ypwA (Carboxypeptidase 1) in Bacillus subtilis

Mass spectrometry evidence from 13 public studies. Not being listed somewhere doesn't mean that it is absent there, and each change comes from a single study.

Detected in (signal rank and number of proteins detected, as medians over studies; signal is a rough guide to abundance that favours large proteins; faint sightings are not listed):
  spores: #270 of 1500 (2 studies, 220 to 310)
  spores and germinating cells: #270 of 1500 (1 study)
  pellicle biofilm: #380 of 2500 (1 study)
  cultured cells: #460 of 1600 (9 studies, middle half 320 to 500)

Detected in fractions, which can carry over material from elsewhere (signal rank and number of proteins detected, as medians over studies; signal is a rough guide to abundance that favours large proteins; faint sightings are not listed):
  cultured cells, soluble fraction: #220 of 1700 (1 study)

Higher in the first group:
  3% ethanol (60 min) vs untreated — Bacillus subtilis PY79 wild-type cells — 2.7× (n=3)
  3% ethanol (60 min) vs untreated, in stressosome deletion strain — Bacillus subtilis PY79 cells with clean deletion of rsbRA-rsbS and all other stressosome components — 3× (n=3)
  3% ethanol (60 min) vs untreated, in rsbRA/rsbS stop-codon strain — Bacillus subtilis PY79 cells with stop codons in rsbRA and rsbS and deletion of other stressosome components — 2.5× (n=3)
  20 h vs 8 h of biofilm growth — pellicle biofilm of Bacillus subtilis NCIB 3610 — 1.5× (n=3)